Tubulin tyrosine ligase like 12 (TTLL12) in Equus caballus

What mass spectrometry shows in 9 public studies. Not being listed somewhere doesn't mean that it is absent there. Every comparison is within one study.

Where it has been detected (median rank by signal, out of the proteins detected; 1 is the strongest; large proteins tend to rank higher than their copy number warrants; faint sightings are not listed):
* articular cartilage | #140 of 3000 (1 study)
* synovial fluid | #240 of 670 (1 study)
* uterine fluid | #180 of 360 (1 study)
* myofibroblasts | #780 of 3200 (1 study)
* endometrium | #620 of 2000 (1 study)
* deep digital flexor tendon | #1100 of 3900 (1 study)
* right ventricle | #1200 of 4600 (1 study)
* common digital extensor tendon | #1200 of 3800 (1 study)
* right atrium | #1200 of 3900 (2 studies, 1200 to 1300)
* superficial digital flexor tendon | #1400 of 4600 (1 study)
* left ventricle | #1300 of 3600 (2 studies, 1200 to 1400)
* left atrium | #1200 of 3100 (3 studies, 800 to 1300)